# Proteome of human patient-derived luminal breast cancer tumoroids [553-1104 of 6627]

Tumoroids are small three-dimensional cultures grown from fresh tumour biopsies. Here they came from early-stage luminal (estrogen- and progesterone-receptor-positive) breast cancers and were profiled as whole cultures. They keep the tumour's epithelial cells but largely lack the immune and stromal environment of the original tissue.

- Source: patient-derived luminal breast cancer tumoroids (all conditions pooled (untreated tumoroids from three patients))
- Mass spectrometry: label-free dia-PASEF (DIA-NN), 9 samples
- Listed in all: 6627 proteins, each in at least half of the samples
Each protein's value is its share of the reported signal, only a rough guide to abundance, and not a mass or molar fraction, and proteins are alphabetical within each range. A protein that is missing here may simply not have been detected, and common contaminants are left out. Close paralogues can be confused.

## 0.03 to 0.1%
Gene name	Protein name
ACAA2	3-ketoacyl-CoA thiolase, mitochondrial
ACSL5	Long-chain-fatty-acid--CoA ligase 5
AK3	GTP:AMP phosphotransferase AK3, mitochondrial
AKR1A1	Aldo-keto reductase family 1 member A1
AKR7A2	Aflatoxin B1 aldehyde reductase member 2
AMACR	Alpha-methylacyl-CoA racemase
ANXA1	Annexin A1
ANXA11	Annexin A11
AP2A2	AP-2 complex subunit alpha-2
APEH	Acylamino-acid-releasing enzyme
ARCN1	Coatomer subunit delta
ARL6IP5	PRA1 family protein 3
ASL	Argininosuccinate lyase
ATAD3B	ATPase family AAA domain-containing protein 3B
ATP5MJ	ATP synthase F(0) complex subunit j, mitochondrial
ATP6V1A	V-type proton ATPase catalytic subunit A
ATP6V1E1	V-type proton ATPase subunit E 1
BSG	Basigin
CARS1	Cysteine--tRNA ligase, cytoplasmic
CBX3	Chromobox protein homolog 3
CD81	CD81 antigen
CDC42	Cell division control protein 42 homolog
CDH17	Cadherin-17
CMBL	Carboxymethylenebutenolidase homolog
CMPK1	UMP-CMP kinase
COPG2	Coatomer subunit gamma-2
CORO1A	Coronin-1A
CORO1B	Coronin-1B
COX7A2L	Cytochrome c oxidase subunit 7A2-like, mitochondrial
CSE1L	Exportin-2
CSNK2A1	Casein kinase II subunit alpha
CTBP1	C-terminal-binding protein 1
CTNNB1	Catenin beta-1
CTNND1	Catenin delta-1
CYB5R3	NADH-cytochrome b5 reductase 3
CYP20A1	Cytochrome P450 20A1
CYP2S1	Cytochrome P450 2S1
DCTPP1	dCTP pyrophosphatase 1
DDB1	DNA damage-binding protein 1
DDC	Aromatic-L-amino-acid decarboxylase
DDX3X	ATP-dependent RNA helicase DDX3X
DHRS7	Dehydrogenase/reductase SDR family member 7
DHX15	ATP-dependent RNA helicase DHX15
DPYSL2	Dihydropyrimidinase-related protein 2
DRG1	Developmentally-regulated GTP-binding protein 1
DSP	Desmoplakin
ECHS1	Enoyl-CoA hydratase, mitochondrial
ECI1	Enoyl-CoA delta isomerase 1, mitochondrial
EFCAB14	EF-hand calcium-binding domain-containing protein 14
EIF3C	Eukaryotic translation initiation factor 3 subunit C
EIF3D	Eukaryotic translation initiation factor 3 subunit D
EIF4E	Eukaryotic translation initiation factor 4E
EIF5A	Eukaryotic translation initiation factor 5A-1
EML4	Echinoderm microtubule-associated protein-like 4
EPHX1	Epoxide hydrolase 1
ERLIN2	Erlin-2
EWSR1	RNA-binding protein EWS
FAF2	FAS-associated factor 2
FAU	Ubiquitin-like FUBI-ribosomal protein eS30 fusion protein
FBP1	Fructose-1,6-bisphosphatase 1
GAA	Lysosomal alpha-glucosidase
GART	Trifunctional purine biosynthetic protein adenosine-3
GCN1	Stalled ribosome sensor GCN1
GET3	ATPase GET3
GGCT	Gamma-glutamylcyclotransferase
GLS2	Glutaminase liver isoform, mitochondrial
GMPS	GMP synthase [glutamine-hydrolyzing]
GNAI3	Guanine nucleotide-binding protein G(i) subunit alpha-3
GNPAT	Dihydroxyacetone phosphate acyltransferase
GNPDA1	Glucosamine-6-phosphate deaminase 1
GSPT1	Eukaryotic peptide chain release factor GTP-binding subunit ERF3A
H2AC21	Histone H2A type 2-B
H2AC4/H2AC25/H2AC6	Histone H2A type 1-B/E
HACD3	Very-long-chain (3R)-3-hydroxyacyl-CoA dehydratase 3
HARS1	Histidine--tRNA ligase, cytoplasmic
HGD	Homogentisate 1,2-dioxygenase
HIBADH	3-hydroxyisobutyrate dehydrogenase, mitochondrial
HIBCH	3-hydroxyisobutyryl-CoA hydrolase, mitochondrial
HNRNPH1	Heterogeneous nuclear ribonucleoprotein H
HSDL2	Hydroxysteroid dehydrogenase-like protein 2
HSPH1	Heat shock protein 105 kDa
IARS2	Isoleucine--tRNA ligase, mitochondrial
ILKAP	Integrin-linked kinase-associated serine/threonine phosphatase 2C
IPO5	Importin-5
IPO7	Importin-7
ISOC1	Isochorismatase domain-containing protein 1
KARS1	Lysine--tRNA ligase
KHSRP	Far upstream element-binding protein 2
LAMB3	Laminin subunit beta-3
LYPLA1	Acyl-protein thioesterase 1
MCCC2	Methylcrotonoyl-CoA carboxylase beta chain, mitochondrial
ME2	NAD-dependent malic enzyme, mitochondrial
MTHFD1	C-1-tetrahydrofolate synthase, cytoplasmic
MYO6	Unconventional myosin-VI
MYOF	Myoferlin
NAP1L1	Nucleosome assembly protein 1-like 1
NAPA	Alpha-soluble NSF attachment protein
NAPRT	Nicotinate phosphoribosyltransferase
NCKAP1	Nck-associated protein 1
NDUFA9	NADH dehydrogenase [ubiquinone] 1 alpha subcomplex subunit 9, mitochondrial
NME3	Nucleoside diphosphate kinase 3
NUMA1	Nuclear mitotic apparatus protein 1
OCIAD2	OCIA domain-containing protein 2
OSTC	Oligosaccharyltransferase complex subunit OSTC
OTUB1	Ubiquitin thioesterase OTUB1
PCBP1	Poly(rC)-binding protein 1
PCCB	Propionyl-CoA carboxylase beta chain, mitochondrial
PDHA1	Pyruvate dehydrogenase E1 component subunit alpha, somatic form, mitochondrial
PDXK	Pyridoxal kinase
PGAM1	Phosphoglycerate mutase 1
PGM2	Phosphopentomutase
PICALM	Phosphatidylinositol-binding clathrin assembly protein
PMPCA	Mitochondrial-processing peptidase subunit alpha
PNP	Purine nucleoside phosphorylase
PPP2R2A	Serine/threonine-protein phosphatase 2A 55 kDa regulatory subunit B alpha isoform
PSMA1	Proteasome subunit alpha type-1
PSMA6	Proteasome subunit alpha type-6
PSMB1	Proteasome subunit beta type-1
PSMB3	Proteasome subunit beta type-3
PSMC2	26S proteasome regulatory subunit 7
PSMC6	26S proteasome regulatory subunit 10B
PSMD13	26S proteasome non-ATPase regulatory subunit 13
PSMD2	26S proteasome non-ATPase regulatory subunit 2
PYCARD	Apoptosis-associated speck-like protein containing a CARD
PYCR1	Pyrroline-5-carboxylate reductase 1, mitochondrial
RAB20	Ras-related protein Rab-20
RAB5C	Ras-related protein Rab-5C
RAC1	Ras-related C3 botulinum toxin substrate 1
RCN1	Reticulocalbin-1
RPL10	Large ribosomal subunit protein uL16
RPL11	Large ribosomal subunit protein uL5
RPL17	Large ribosomal subunit protein uL22
RPL23	Large ribosomal subunit protein uL14
RPL32	Large ribosomal subunit protein eL32
RPS19	Small ribosomal subunit protein eS19
RRM2B	Ribonucleoside-diphosphate reductase subunit M2 B
S100A14	Protein S100-A14
SCAMP3	Secretory carrier-associated membrane protein 3
SCARB2	Lysosome membrane protein 2
SEC23A	Protein transport protein Sec23A
SERPINH1	Serpin H1
SFN	14-3-3 protein sigma
SHROOM3	Protein Shroom3
SLC25A10	Mitochondrial dicarboxylate carrier
SLC25A13	Electrogenic aspartate/glutamate antiporter SLC25A13, mitochondrial
SNRPB	Small nuclear ribonucleoprotein-associated proteins B and B'
SNRPD1	Small nuclear ribonucleoprotein Sm D1
SNX2	Sorting nexin-2
SOD1	Superoxide dismutase [Cu-Zn]
SPCS2	Signal peptidase complex subunit 2
SRC	Proto-oncogene tyrosine-protein kinase Src
SRM	Spermidine synthase
SRSF1	Serine/arginine-rich splicing factor 1
SRSF2	Serine/arginine-rich splicing factor 2
SRSF3	Serine/arginine-rich splicing factor 3
SRSF6	Serine/arginine-rich splicing factor 6
SSB	Lupus La protein
SUCLG1	Succinate--CoA ligase [ADP/GDP-forming] subunit alpha, mitochondrial
SYPL1	Synaptophysin-like protein 1
TECR	Very-long-chain enoyl-CoA reductase
TIMM44	Mitochondrial import inner membrane translocase subunit TIM44
TLN1	Talin-1
TOP1	DNA topoisomerase 1
TPM4	Tropomyosin alpha-4 chain
TPP1	Tripeptidyl-peptidase 1
TSN	Translin
TUBA8	Tubulin alpha-8 chain
UCHL3	Ubiquitin carboxyl-terminal hydrolase isozyme L3
UFL1	E3 UFM1-protein ligase 1
UGGT1	UDP-glucose:glycoprotein glucosyltransferase 1
USO1	General vesicular transport factor p115
VCL	Vinculin
WARS1	Tryptophan--tRNA ligase, cytoplasmic
WASHC5	WASH complex subunit 5
XDH	Xanthine dehydrogenase/oxidase
XPNPEP1	Xaa-Pro aminopeptidase 1
XPNPEP3	Xaa-Pro aminopeptidase 3
XPO1	Exportin-1
YARS1	Tyrosine--tRNA ligase, cytoplasmic

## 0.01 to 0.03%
Gene name	Protein name
ABHD11	sn-1-specific diacylglycerol lipase ABHD11
ACAD9	Complex I assembly factor ACAD9, mitochondrial
ACADM	Medium-chain specific acyl-CoA dehydrogenase, mitochondrial
ACO1	Cytoplasmic aconitate hydratase
ACSL3	Fatty acid CoA ligase Acsl3
ACSS1	Acetyl-coenzyme A synthetase 2-like, mitochondrial
ACTN2	Alpha-actinin-2
ACTR1A	Alpha-centractin
ACTR3	Actin-related protein 3
ACY1	Aminoacylase-1
ADAR	Double-stranded RNA-specific adenosine deaminase
ADD1	Alpha-adducin
ADD3	Gamma-adducin
ADH5	Alcohol dehydrogenase class-3
AFG3L2	Mitochondrial inner membrane m-AAA protease component AFG3L2
AGA	N(4)-(beta-N-acetylglucosaminyl)-L-asparaginase
AGPS	Alkyldihydroxyacetonephosphate synthase, peroxisomal
AGRN	Agrin
AHCYL1	S-adenosylhomocysteine hydrolase-like protein 1
AHNAK	Neuroblast differentiation-associated protein AHNAK
AIFM1	Apoptosis-inducing factor 1, mitochondrial
AIMP2	Aminoacyl tRNA synthase complex-interacting multifunctional protein 2
AKR7A3	Aldo-keto reductase family 7 member A3
ALCAM	CD166 antigen
ANXA7	Annexin A7
AP1B1	AP-1 complex subunit beta-1
AP1M2	AP-1 complex subunit mu-2
AP1S1	AP-1 complex subunit sigma-1A
APOO	MICOS complex subunit MIC26
ARF6	ADP-ribosylation factor 6
ARHGAP1	Rho GTPase-activating protein 1
ARL1	ADP-ribosylation factor-like protein 1
ARL6IP1	ADP-ribosylation factor-like protein 6-interacting protein 1
ARMC1	Armadillo repeat-containing protein 1
ARMC10	Armadillo repeat-containing protein 10
ARPC1B	Actin-related protein 2/3 complex subunit 1B
ARPC3	Actin-related protein 2/3 complex subunit 3
ARPC5	Actin-related protein 2/3 complex subunit 5
ARSA	Arylsulfatase A
ATG7	Ubiquitin-like modifier-activating enzyme ATG7
ATL3	Atlastin-3
ATP5F1D	ATP synthase F(1) complex subunit delta, mitochondrial
ATP5PD	ATP synthase peripheral stalk subunit d, mitochondrial
ATP6V0D1	V-type proton ATPase subunit d 1
ATXN10	Ataxin-10
AZGP1	Zinc-alpha-2-glycoprotein
BAG6	Large proline-rich protein BAG6
BCAP31	B-cell receptor-associated protein 31
BCS1L	Mitochondrial chaperone BCS1
BDH1	D-beta-hydroxybutyrate dehydrogenase, mitochondrial
BLVRB	Flavin reductase (NADPH)
BPNT1	3'(2'),5'-bisphosphate nucleotidase 1
BRIX1	Ribosome biogenesis protein BRX1 homolog
BYSL	Bystin
C4B	Complement C4-B
CAB39	Calcium-binding protein 39
CAD	Multifunctional protein CAD
CALU	Calumenin
CAMK2D	Calcium/calmodulin-dependent protein kinase type II subunit delta
CAMLG	Guided entry of tail-anchored proteins factor CAMLG
CAND1	Cullin-associated NEDD8-dissociated protein 1
CAPN2	Calpain-2 catalytic subunit
CARS2	Probable cysteine--tRNA ligase, mitochondrial
CASK	Peripheral plasma membrane protein CASK
CAST	Calpastatin
CCDC124	Coiled-coil domain-containing protein 124
CCDC47	PAT complex subunit CCDC47
CD44	CD44 antigen
CDC37	Hsp90 co-chaperone Cdc37
CDH1	Cadherin-1
CHCHD3	MICOS complex subunit MIC19
CHMP4B	Charged multivesicular body protein 4b
CISD1	CDGSH iron-sulfur domain-containing protein 1
CISD2	CDGSH iron-sulfur domain-containing protein 2
CKB	Creatine kinase B-type
CLEC16A	Protein CLEC16A
CLPP	ATP-dependent Clp protease proteolytic subunit, mitochondrial
CLYBL	Citramalyl-CoA lyase, mitochondrial
CNOT1	CCR4-NOT transcription complex subunit 1
COPE	Coatomer subunit epsilon
COPS4	COP9 signalosome complex subunit 4
COPS7A	COP9 signalosome complex subunit 7a
COX6B1	Cytochrome c oxidase subunit 6B1
CPSF7	Cleavage and polyadenylation specificity factor subunit 7
CPT1A	Carnitine O-palmitoyltransferase 1, liver isoform
CRAT	Carnitine O-acetyltransferase
CRYL1	Lambda-crystallin homolog
CST3	Cystatin-C
CTTN	Src substrate cortactin
CUTA	Protein CutA
CYCS	Cytochrome c
CYFIP1	Cytoplasmic FMR1-interacting protein 1
CYP4X1	Cytochrome P450 4X1
DAD1	Dolichyl-diphosphooligosaccharide--protein glycosyltransferase subunit DAD1
DBI	Acyl-CoA-binding protein
DCTN1	Dynactin subunit 1
DDAH1	N(G),N(G)-dimethylarginine dimethylaminohydrolase 1
DDX21	Nucleolar RNA helicase 2
DDX5	Probable ATP-dependent RNA helicase DDX5
DDX6	Probable ATP-dependent RNA helicase DDX6
DEK	Protein DEK
DIAPH1	Protein diaphanous homolog 1
DKC1	H/ACA ribonucleoprotein complex subunit DKC1
DNAJC13	DnaJ homolog subfamily C member 13
DNM2	Dynamin-2
DOCK6	Dedicator of cytokinesis protein 6
DOP1B	Protein DOP1B
DPP7	Dipeptidyl peptidase 2
DSG2	Desmoglein-2
DYNLL1	Dynein light chain 1, cytoplasmic
ECHDC1	Ethylmalonyl-CoA decarboxylase
EEF1E1	Eukaryotic translation elongation factor 1 epsilon-1
EFTUD2	116 kDa U5 small nuclear ribonucleoprotein component
EIF2S2	Eukaryotic translation initiation factor 2 subunit 2
EIF3B	Eukaryotic translation initiation factor 3 subunit B
EIF3E	Eukaryotic translation initiation factor 3 subunit E
EIF3F	Eukaryotic translation initiation factor 3 subunit F
EIF3K	Eukaryotic translation initiation factor 3 subunit K
EIF4A2	Eukaryotic initiation factor 4A-II
ELAVL1	ELAV-like protein 1
EPHX2	Bifunctional epoxide hydrolase 2
ERAP1	Endoplasmic reticulum aminopeptidase 1
ERLIN1	Erlin-1
ERMP1	Endoplasmic reticulum metallopeptidase 1
EXOSC10	Exosome complex component 10
FAM120A	Constitutive coactivator of PPAR-gamma-like protein 1
FAT1	Protocadherin Fat 1
FKBP3	Peptidyl-prolyl cis-trans isomerase FKBP3
FLII	Protein flightless-1 homolog
FLOT2	Flotillin-2
FTH1	Ferritin heavy chain
FUBP1	Far upstream element-binding protein 1
FXYD3	FXYD domain-containing ion transport regulator 3
GALE	UDP-glucose 4-epimerase
GALNT12	Polypeptide N-acetylgalactosaminyltransferase 12
GDI1	Rab GDP dissociation inhibitor alpha
GFM1	Elongation factor G, mitochondrial
GLG1	Golgi apparatus protein 1
GLO1	Lactoylglutathione lyase
GNA13	Guanine nucleotide-binding protein subunit alpha-13
GNAI2	Guanine nucleotide-binding protein G(i) subunit alpha-2
GNB1	Guanine nucleotide-binding protein G(I)/G(S)/G(T) subunit beta-1
GNB2	Guanine nucleotide-binding protein G(I)/G(S)/G(T) subunit beta-2
GPRC5A	Retinoic acid-induced protein 3
GRHPR	Glyoxylate reductase/hydroxypyruvate reductase
GSN	Gelsolin
HDLBP	Vigilin
HEATR1	HEAT repeat-containing protein 1
HLA-B	HLA class I histocompatibility antigen, B alpha chain
HLA-C	HLA class I histocompatibility antigen, C alpha chain
HM13	Signal peptide peptidase
HMGB3	High mobility group protein B3
HMGCL	Hydroxymethylglutaryl-CoA lyase, mitochondrial
HNRNPDL	Heterogeneous nuclear ribonucleoprotein D-like
HNRNPL	Heterogeneous nuclear ribonucleoprotein L
HNRNPUL2	Heterogeneous nuclear ribonucleoprotein U-like protein 2
HP1BP3	Heterochromatin protein 1-binding protein 3
HPRT1	Hypoxanthine-guanine phosphoribosyltransferase
HSD17B10	3-hydroxyacyl-CoA dehydrogenase type-2
HSD17B11	Estradiol 17-beta-dehydrogenase 11
IDH3B	Isocitrate dehydrogenase [NAD] subunit beta, mitochondrial
IMPA1	Inositol monophosphatase 1
IMPDH2	Inosine-5'-monophosphate dehydrogenase 2
IQGAP2	Ras GTPase-activating-like protein IQGAP2
ISYNA1	Inositol-3-phosphate synthase 1
ITGA6	Integrin alpha-6
ITGB1	Integrin beta-1
ITGB6	Integrin beta-6
ITM2C	Integral membrane protein 2C
KIF5B	Kinesin-1 heavy chain
LAMB2	Laminin subunit beta-2
LBR	Delta(14)-sterol reductase LBR
LCN2	Neutrophil gelatinase-associated lipocalin
LGALS3	Galectin-3
LMNB2	Lamin-B2
LONP1	Lon protease homolog, mitochondrial
LRBA	Lipopolysaccharide-responsive and beige-like anchor protein
LRRC47	Leucine-rich repeat-containing protein 47
LSM4	U6 snRNA-associated Sm-like protein LSm4
LSS	Lanosterol synthase
LTA4H	Leukotriene A-4 hydrolase
MAPK1	Mitogen-activated protein kinase 1
MAPRE1	Microtubule-associated protein RP/EB family member 1
MATR3	Matrin-3
MCCC1	Methylcrotonoyl-CoA carboxylase subunit alpha, mitochondrial
MCM3	DNA replication licensing factor MCM3
MCM4	DNA replication licensing factor MCM4
MCM6	DNA replication licensing factor MCM6
MCTS1	Malignant T-cell-amplified sequence 1
MGAM2	Probable maltase-glucoamylase 2
MGST3	Glutathione S-transferase 3, mitochondrial
MPDU1	Mannose-P-dolichol utilization defect 1 protein
MRPL15	Large ribosomal subunit protein uL15m
MRPL39	Large ribosomal subunit protein mL39
MRPL4	Large ribosomal subunit protein uL4m
MRPL44	Large ribosomal subunit protein mL44
MRPS27	Small ribosomal subunit protein mS27
MT-ATP8	ATP synthase F(0) complex subunit 8
MT-CO1	Cytochrome c oxidase subunit 1
MT-ND1	NADH-ubiquinone oxidoreductase chain 1
MTDH	Protein LYRIC
MUC13	Mucin-13
MYG1	MYG1 exonuclease
MYL3/MYL1	Myosin light chain 3
MYO1C	Unconventional myosin-Ic
NAA15	N-alpha-acetyltransferase 15, NatA auxiliary subunit
NAMPT	Nicotinamide phosphoribosyltransferase
NASP	Nuclear autoantigenic sperm protein
NAT1	Arylamine N-acetyltransferase 1
NBEAL2	Neurobeachin-like protein 2
NCLN	BOS complex subunit NCLN
NCSTN	Nicastrin
NDUFA4	Cytochrome c oxidase subunit NDUFA4
NDUFAB1	Acyl carrier protein, mitochondrial
NDUFAF6	NADH dehydrogenase (ubiquinone) complex I, assembly factor 6
NDUFB10	NADH dehydrogenase [ubiquinone] 1 beta subcomplex subunit 10
NDUFB8	NADH dehydrogenase [ubiquinone] 1 beta subcomplex subunit 8, mitochondrial
NDUFS8	NADH dehydrogenase [ubiquinone] iron-sulfur protein 8, mitochondrial
NDUFV1	NADH dehydrogenase [ubiquinone] flavoprotein 1, mitochondrial
NIBAN2	Protein Niban 2
NIT2	Omega-amidase NIT2
NMT1	Glycylpeptide N-tetradecanoyltransferase 1
NNT	NAD(P) transhydrogenase, mitochondrial
NOP2	28S rRNA (cytosine(4447)-C(5))-methyltransferase
NOP56	Nucleolar protein 56
NSF	Vesicle-fusing ATPase
NUCB1	Nucleobindin-1
NUDT21	Cleavage and polyadenylation specificity factor subunit 5
NUP93	Nuclear pore complex protein Nup93
OPLAH	5-oxoprolinase
P3H1	Prolyl 3-hydroxylase 1
PABPC1	Polyadenylate-binding protein 1
PABPC4	Polyadenylate-binding protein 4
PAFAH1B1	Platelet-activating factor acetylhydrolase IB subunit beta
PCCA	Propionyl-CoA carboxylase alpha chain, mitochondrial
PCMT1	Protein-L-isoaspartate(D-aspartate) O-methyltransferase
PCYOX1	Prenylcysteine oxidase 1
PDXDC1	Pyridoxal-dependent decarboxylase domain-containing protein 1
PEBP1	Phosphatidylethanolamine-binding protein 1
PFKP	ATP-dependent 6-phosphofructokinase, platelet type
PFN1	Profilin-1
PGLS	6-phosphogluconolactonase
PIGT	GPI-anchor transamidase component PIGT
PLGRKT	Plasminogen receptor (KT)
PLP2	Proteolipid protein 2
PLS1	Plastin-1
PMM2	Phosphomannomutase 2
POLR1C	DNA-directed RNA polymerases I and III subunit RPAC1
POR	NADPH--cytochrome P450 reductase
PPA2	Inorganic pyrophosphatase 2, mitochondrial
PPP1CA	Serine/threonine-protein phosphatase PP1-alpha catalytic subunit
PPP1R7	Protein phosphatase 1 regulatory subunit 7
PPT1	Palmitoyl-protein thioesterase 1
PRMT1	Protein arginine N-methyltransferase 1
PRMT5	Protein arginine N-methyltransferase 5
PRPF19	Pre-mRNA-processing factor 19
PRPSAP2	Phosphoribosyl pyrophosphate synthase-associated protein 2
PRXL2A	Peroxiredoxin-like 2A
PSAP	Prosaposin
PSMA5	Proteasome subunit alpha type-5
PSMB4	Proteasome subunit beta type-4
PSMB5	Proteasome subunit beta type-5
PSMC4	26S proteasome regulatory subunit 6B
PSMD1	26S proteasome non-ATPase regulatory subunit 1
PSMD12	26S proteasome non-ATPase regulatory subunit 12
PSMD4	26S proteasome non-ATPase regulatory subunit 4
PSMD7	26S proteasome non-ATPase regulatory subunit 7
PSMD8	26S proteasome non-ATPase regulatory subunit 8
PTCD3	Small ribosomal subunit protein mS39
PTGES3	Prostaglandin E synthase 3
PTPA	Serine/threonine-protein phosphatase 2A activator
PTPN11	Tyrosine-protein phosphatase non-receptor type 11
PUF60	Poly(U)-binding-splicing factor PUF60
QDPR	Dihydropteridine reductase
RAB11B	Ras-related protein Rab-11B
RAB21	Ras-related protein Rab-21
RAB33B	Ras-related protein Rab-33B
RAB6A	Ras-related protein Rab-6A
RBBP7	Histone-binding protein RBBP7
RDH11	Retinol dehydrogenase 11
REEP5	Receptor expression-enhancing protein 5
RHOA	Transforming protein RhoA
ROCK2	Rho-associated protein kinase 2
RPF2	Ribosome production factor 2 homolog
RPIA	Ribose-5-phosphate isomerase
RPL30	Large ribosomal subunit protein eL30
RPS15	Small ribosomal subunit protein uS19
RPS17	Small ribosomal subunit protein eS17
RPS24	Small ribosomal subunit protein eS24
RPS27	Small ribosomal subunit protein eS27
RPS27L	Ribosomal protein eS27-like
RPS6KA1	Ribosomal protein S6 kinase alpha-1
RPS7	Small ribosomal subunit protein eS7
RRBP1	Ribosome-binding protein 1
RSL1D1	Ribosomal L1 domain-containing protein 1
RTCB	RNA-splicing ligase RtcB homolog
RUFY1	RUN and FYVE domain-containing protein 1
S100A10	Protein S100-A10
SACM1L	Phosphatidylinositol-3-phosphatase SAC1
SAMM50	Sorting and assembly machinery component 50 homolog
SAR1A	Small COPII coat GTPase SAR1A
SART3	Spliceosome associated factor 3, U4/U6 recycling protein
SDCBP	Syntenin-1
SDHB	Succinate dehydrogenase [ubiquinone] iron-sulfur subunit, mitochondrial
SDHC	Succinate dehydrogenase cytochrome b560 subunit, mitochondrial
SEC11A	Signal peptidase complex catalytic subunit SEC11A
SEC24C	Protein transport protein Sec24C
SEC31A	Protein transport protein Sec31A
SEPTIN11	Septin-11
SEPTIN7	Septin-7
SEPTIN8	Septin-8
SF3B1	Splicing factor 3B subunit 1
SF3B2	Splicing factor 3B subunit 2
SFXN3	Sideroflexin-3
SLC16A1	Monocarboxylate transporter 1
SLC1A5	Neutral amino acid transporter B(0)
SLC25A11	Mitochondrial 2-oxoglutarate/malate carrier protein
SLC25A12	Electrogenic aspartate/glutamate antiporter SLC25A12, mitochondrial
SLC25A4	ADP/ATP translocase 1
SLC7A5	Large neutral amino acids transporter small subunit 1
SNRNP200	U5 small nuclear ribonucleoprotein 200 kDa helicase
SNRNP70	U1 small nuclear ribonucleoprotein 70 kDa
SNRPE	Small nuclear ribonucleoprotein E
SOD2	Superoxide dismutase [Mn], mitochondrial
SRP72	Signal recognition particle subunit SRP72
SRPRB	Signal recognition particle receptor subunit beta
SSBP1	Single-stranded DNA-binding protein, mitochondrial
STARD10	START domain-containing protein 10
STAT1	Signal transducer and activator of transcription 1-alpha/beta
STK39	STE20/SPS1-related proline-alanine-rich protein kinase
STXBP2	Syntaxin-binding protein 2
SYNGR2	Synaptogyrin-2
TARDBP	TAR DNA-binding protein 43
TBCA	Tubulin-specific chaperone A
TBL2	Transducin beta-like protein 2
TES	Testin
TFAM	Transcription factor A, mitochondrial
TFRC	Transferrin receptor protein 1
TGFBI	Transforming growth factor-beta-induced protein ig-h3
TIMM50	Mitochondrial import inner membrane translocase subunit TIM50
TKFC	Triokinase/FMN cyclase
TM9SF2	Transmembrane 9 superfamily member 2
TM9SF4	Transmembrane 9 superfamily member 4
TMEM167A	Protein kish-A
TMEM33	Transmembrane protein 33
TMEM63A	Mechanosensitive cation channel TMEM63A
TMPO	Lamina-associated polypeptide 2, isoform alpha
TMX1	Thioredoxin-related transmembrane protein 1
TOMM22	Mitochondrial import receptor subunit TOM22 homolog
TOMM40	Mitochondrial import receptor subunit TOM40 homolog
TP53I3	Quinone oxidoreductase PIG3
TPD52	Tumor protein D52
TRAPPC3	Trafficking protein particle complex subunit 3
TRIM28	Transcription intermediary factor 1-beta
TRIM29	Tripartite motif-containing protein 29
TSC1	Hamartin
TTC38	Tetratricopeptide repeat protein 38
TUT4	Terminal uridylyltransferase 4
TWF1	Twinfilin-1
TXN	Thioredoxin
UBE2D3	Ubiquitin-conjugating enzyme E2 D3
UBE2V1	Ubiquitin-conjugating enzyme E2 variant 1
UBR4	E3 ubiquitin-protein ligase UBR4
USP14	Ubiquitin carboxyl-terminal hydrolase 14
USP39	Ubiquitin carboxyl-terminal hydrolase 39
USP5	Ubiquitin carboxyl-terminal hydrolase 5
VAC14	Protein VAC14 homolog
VAMP2	Vesicle-associated membrane protein 2
VAPB	Vesicle-associated membrane protein-associated protein B/C
VIRMA	Protein virilizer homolog
VWA8	von Willebrand factor A domain-containing protein 8
YWHAH	14-3-3 protein eta
ZNFX1	NFX1-type zinc finger-containing protein 1